## Proteins in zebrafish larval trunk tissue around a spinal cord transection at 1 day post-lesion (1 to 219 of 6813)

Zebrafish larvae had their spinal cord completely transected at 3 days post-fertilization, a model in which axons regrow across the lesion and swimming recovers within about two days. A short trunk segment containing the lesion site was cut out one day later and pooled from many larvae. The pool combines control animals with animals in which pdgfrb-positive cells overexpress mCherry-tagged small leucine-rich proteoglycans (chondroadherin, fibromodulin a, lumican or prolargin). Proteins were extracted sequentially into soluble, detergent-soluble and detergent-insoluble fractions and measured by label-free mass spectrometry.

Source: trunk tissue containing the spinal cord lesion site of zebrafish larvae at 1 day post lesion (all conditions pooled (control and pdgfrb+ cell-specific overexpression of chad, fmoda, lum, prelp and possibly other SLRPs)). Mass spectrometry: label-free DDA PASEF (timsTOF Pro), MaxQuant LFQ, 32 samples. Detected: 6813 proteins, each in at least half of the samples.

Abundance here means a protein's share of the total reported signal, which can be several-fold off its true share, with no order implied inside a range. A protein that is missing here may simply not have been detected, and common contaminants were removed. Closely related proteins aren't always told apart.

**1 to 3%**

| Gene | Description |
| --- | --- |
| actc1b | Actin alpha cardiac muscle 1b |
| myhz1.2 | Myosin, heavy polypeptide 1.2, skeletal muscle |
| myhz1.3 | Myosin, heavy polypeptide 1.3, skeletal muscle |
| mylpfa | Myosin regulatory light chain 2, skeletal muscle isoform A |
| mylz3 | Fast skeletal muscle myosin light polypeptide 3 |
| pvalb2 | Parvalbumin-2 |

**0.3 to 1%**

| Symbol | Protein |
| --- | --- |
| acta1b | Actin |
| actba | Actin, cytoplasmic 1 |
| actc1a | Actin alpha cardiac muscle 1a |
| actn3b | Actinin alpha 3b |
| atp2a1 | Calcium-transporting ATPase |
| atp5a1 | ATP synthase subunit alpha |
| atp5b | ATP synthase subunit beta |
| ckma | Creatine kinase |
| ckmb | Creatine kinase |
| cyt1 | Type I cytokeratin |
| fn1b | Fibronectin |
| gapdh | Glyceraldehyde-3-phosphate dehydrogenase |
| mt-co2 | Cytochrome c oxidase subunit 2 |
| myh7bb | Myosin, heavy chain 7B, cardiac muscle, beta b |
| myhb | Myosin, heavy chain b |
| myhz1.1 | Myosin, heavy polypeptide 1.1, skeletal muscle |
| myhz2 | Myosin, heavy polypeptide 2, fast muscle-specific |
| myl1 | Myosin, light chain 1, alkali; skeletal, fast |
| mylpfb | Myosin regulatory light chain 2, skeletal muscle isoform B |
| neb | Nebulin |
| postnb | Periostin |
| pvalb1 | Parvalbumin 1 |
| si:dkey-108k21.12 | Histone H4 |
| si:dkey-23a13.22 | Histone H2B |
| si:dkey-28b4.8 | Calcium-transporting ATPase |
| slc25a5 | ADP/ATP translocase |
| smyhc1 | Slow myosin heavy chain 1 |
| tgfbi | Transforming growth factor-beta-induced protein ig-h3 |
| tnnc2 | Fast skeletal muscle troponin C |
| tnni2a.4 | Fast muscle troponin I |
| tnnt3b | Tnnt3b protein |
| tnw | Tenascin N |
| tpma | Tropomyosin alpha-1 chain |

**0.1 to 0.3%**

| Gene | Name |
| --- | --- |
| aco2 | Aconitate hydratase, mitochondrial |
| actn3a | Actinin alpha 3a |
| ak1 | Adenylate kinase isoenzyme 1 |
| aldoab | Fructose-bisphosphate aldolase |
| ampd1 | AMP deaminase |
| and1 | Actinodin1 |
| and2 | Actinodin2 |
| apoa1b | Apolipoprotein A-Ib |
| apoa2 | Apolipoprotein A-II |
| apobb.1 | Apolipoprotein Bb, tandem duplicate 1 |
| atp5f1 | ATP synthase subunit b |
| atp5j | ATP synthase-coupling factor 6, mitochondrial |
| atp5o | ATP synthase subunit O, mitochondrial |
| bE1 | Embryonic 1 beta-globin |
| cfl1 | Cofilin 1 |
| cfl1l | Cfl1 protein |
| cirbpa | Cold-inducible RNA-binding protein a |
| cirbpb | Cirbp protein |
| col1a1a | Collagen, type I, alpha 1a |
| col1a1b | Collagen, type I, alpha 1b |
| col5a3b | Collagen, type V, alpha 3b |
| col8a1a | Collagen, type VIII, alpha 1a |
| col9a2 | Procollagen, type IX, alpha 2 |
| cox5aa | Cytochrome c oxidase polypeptide Va |
| cyt1l | Type I cytokeratin, enveloping layer,-like |
| desma | Desmin a |
| eef1a | Elongation factor 1-alpha |
| eef1b2 | Elongation factor 1-beta |
| eef2b | Elongation factor 2b |
| eno3 | 2-phospho-D-glycerate hydro-lyase |
| fmoda | Fibromodulin |
| glod5 | Glyoxalase domain-containing protein 5 |
| glud1b | Glutamate dehydrogenase (NAD(P)(+)) |
| gtpbp4 | Nucleolar GTP-binding protein 1 |
| h2az2a | Histone H2A.V |
| h3f3a | Histone H3.3 |
| hbae3 | Hemoglobin alpha embryonic-3 |
| hspa8 | Heat shock cognate 71 kDa protein |
| hspd1 | 60 kDa chaperonin |
| jak1 | Tyrosine-protein kinase JAK1 |
| krt18 | Keratin, type I cytoskeletal 18 |
| krt8 | Keratin, type II cytoskeletal 8 |
| LOC101882408 | Vimentin-related 1 |
| mdh2 | Malate dehydrogenase |
| MLC3SM | Myosin light chain alkali, smooth-muscle isoform |
| mybphb | Myosin-binding protein Hb |
| myl10 | Myosin, light chain 10, regulatory |
| myl13 | Atrial myosin light chain |
| ngs | Notochord granular surface |
| nme2b.2 | Nucleoside diphosphate kinase |
| nme3 | Nucleoside diphosphate kinase 3 |
| nnt | Proton-translocating NAD(P)(+) transhydrogenase |
| OTTDARP00000001843 | Embryonic alpha globin e1 |
| p4hb | Protein disulfide-isomerase |
| pdlim7 | PDZ and LIM domain protein 7 |
| pfn1 | Profilin |
| pkmb | Pyruvate kinase |
| ppiaa | Peptidyl-prolyl cis-trans isomerase |
| pvalb4 | Parvalbumin 4 |
| rpl10a | Large ribosomal subunit protein uL1 |
| rpl12 | 60S ribosomal protein L12 |
| rpl17 | 60S ribosomal protein L17 |
| rpl18 | Ribosomal protein L18 |
| rpl21 | 60S ribosomal protein L21 |
| rpl3 | Ribosomal protein L3 |
| rpl6 | 60S ribosomal protein L6 |
| rpl7 | Ribosomal protein L7 |
| rpl7a | 60S ribosomal protein L7a |
| rplp0 | Large ribosomal subunit protein uL10 |
| rplp1 | Ribosomal protein, large, P1 |
| rps12 | 40S ribosomal protein S12 |
| rps13 | 40S ribosomal protein S13 |
| rps16 | Ribosomal protein S16 |
| rps2 | 40S ribosomal protein S2 |
| rps24 | 40S ribosomal protein S24 |
| rps27a | 40S ribosomal protein S27a |
| rps5 | Ribosomal protein S5 |
| rps7 | Small ribosomal subunit protein eS7 |
| si:ch211-113a14.14 | Histone H3 |
| si:ch211-195m20.1 | Striated muscle-enriched protein kinase b |
| slc25a4 | ADP/ATP translocase |
| tmsb4x | Thymosin beta |
| tnc | Tenascin C |
| tnnt3a | Fast skeletal muscle troponin T |
| tpm4a | Tropomyosin 4a |
| tsc1a | TSC complex subunit 1a |
| ttna | Titin, tandem duplicate 2 |
| ttnb | Titin, tandem duplicate 1 |
| tuba8l4 | Tubulin alpha chain |
| tubb2b | Tubulin beta chain |
| tubb4b | Tubulin beta chain |
| uqcrfs1 | Cytochrome b-c1 complex subunit Rieske, mitochondrial |
| vdac2 | Voltage-dependent anion-selective channel protein 2 |
| vdac3 | Voltage-dependent anion-selective channel protein 3 |
| vtg1 | Phosvitin |
| wu:fb80c09 | Dynamin-type G domain-containing protein |
| zgc:113984 | Histone H3.2 |
| zgc:86725 | Actin alpha cardiac muscle 1a |

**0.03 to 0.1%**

| Gene | Name |
| --- | --- |
| A0A2R8Q449 | Uncharacterized protein |
| apoa1a | Apolipoprotein A-Ia |
| apoa4b.1 | Apolipoprotein A-IV b, tandem duplicate 1 |
| apoc2 | Apolipoprotein C-II |
| arsa | Arylsulfatase A |
| atp2a1l | Calcium-transporting ATPase |
| bhmt | Betaine--homocysteine S-methyltransferase 1 |
| btf3 | Transcription factor BTF3 |
| caprin1a | Cell cycle-associated protein 1a |
| capza1b | F-actin-capping protein subunit alpha |
| casq1a | Calsequestrin |
| cct5 | CCT-epsilon |
| col1a2 | Collagen, type I, alpha 2 |
| col22a1 | Collagen, type XXII, alpha 1 |
| cotl1 | Coactosin-like 1 |
| cox4i1 | Cytochrome c oxidase subunit 4 |
| cox6a1 | Cytochrome c oxidase subunit |
| CR847973.1 | Myomesin 2a |
| dcn | Decorin |
| eif5a | Eukaryotic translation initiation factor 5A-1 |
| epyc | Epiphycan |
| flna | Uncharacterized protein |
| frem3 | Fras1-related extracellular matrix 3 |
| gnb2l1 | Small ribosomal subunit protein RACK1 |
| gstp1 | GST class-pi |
| hsp90a.1 | Heat shock protein HSP 90-alpha 1 |
| hsp90ab1 | Heat shock protein HSP 90-beta |
| hsp90b1 | Chaperone protein GP96 |
| hspa5 | 78 kDa glucose-regulated protein |
| icn | Protein S100 |
| idh2 |  |
| igf2bp1 | Insulin-like growth factor 2 mRNA-binding protein 1 |
| klhl31 | Kelch-like protein 31 |
| ldb3a | Cypher/ZASP splice variant 2 beta |
| ldb3b | LIM domain-binding 3b |
| ldhba | L-lactate dehydrogenase B-A chain |
| lsm8 | U6 snRNA-associated Sm-like protein LSm8 |
| myh6 | Myosin, heavy chain 6, cardiac muscle, alpha |
| myom1a | Myomesin 1a (skelemin) |
| naca | Nascent polypeptide-associated complex subunit alpha |
| ncl | Nucleolin |
| ndufa9a | NADH:ubiquinone oxidoreductase subunit A9a |
| ndufs3 | Complex I-30kD |
| pgk1 | Phosphoglycerate kinase |
| phb | Prohibitin |
| ppiab | Peptidyl-prolyl cis-trans isomerase |
| ppib | Peptidyl-prolyl cis-trans isomerase |
| rpl10 | Large ribosomal subunit protein uL16 |
| rpl14 | 60S ribosomal protein L14 |
| rpl15 | Ribosomal protein L15 |
| rpl22 | Ribosomal protein L22 |
| rpl28 | 60S ribosomal protein L28 |
| rpl31 | 60S ribosomal protein L31 |
| rpl5b | Ribosomal protein L5b |
| rpl8 | Large ribosomal subunit protein uL2 |
| rpl9 | 60S ribosomal protein L9 |
| rplp2l | 60S acidic ribosomal protein P2 |
| rps10 | Ribosomal protein S10 |
| rps18 | Small ribosomal subunit protein uS13 |
| rps19 | 40S ribosomal protein S19 |
| rps23 | 40S ribosomal protein S23 |
| rps3 | DNA-(apurinic or apyrimidinic site) lyase |
| rps4x | Small ribosomal subunit protein eS4 |
| rps8 | Small ribosomal subunit protein eS8 |
| rpsa | Small ribosomal subunit protein uS2 |
| slc25a12 | Solute carrier family 25 member 12 |
| slc25a3b | Phosphate carrier protein, mitochondrial |
| spna2 | Spectrin alpha, non-erythrocytic 1 |
| srl | Sarcalumenin |
| stau1 | Staufen double-stranded RNA-binding protein 1 |
| sun1 | Sad1 and UNC84 domain-containing 1 |
| tnni1al | Troponin 1 |
| tnnt2d | Troponin T2d, cardiac |
| tpi1b | Triosephosphate isomerase B |
| uqcrc1 | Ubiquinol-cytochrome c reductase core protein 1 |
| usp13 | Ubiquitin carboxyl-terminal hydrolase 13 |
| vmhc | Myosin heavy chain 7 |
| ywhaba | 14-3-3 protein beta/alpha-A |
| ywhae1 | Tyrosine 3-monooxygenase/tryptophan 5-monooxygenase activation protein, epsilon polypeptide 1 |
| ywhaz | Tyrosine 3-monooxygenase/tryptophan 5-monooxygenase activation protein, zeta polypeptide |
| zgc:114188 | 40S ribosomal protein S17 |
| zgc:171772 | 60S ribosomal protein L37a |

Skeletal muscle proteins lead the list, including fast and slow myosin heavy chains, actins, myosin light chains, parvalbumins and troponins, because the dissected trunk segment is mostly somitic muscle. Injury-associated extracellular matrix proteins are also prominent, among them periostin, tenascin N, fibronectin and TGF-beta-induced protein ig-h3. Epidermal type I keratins reflect the skin included in the dissection. All samples are from injured larvae, and because the sample combines control and proteoglycan-overexpressing groups, it does not represent the untreated lesion alone.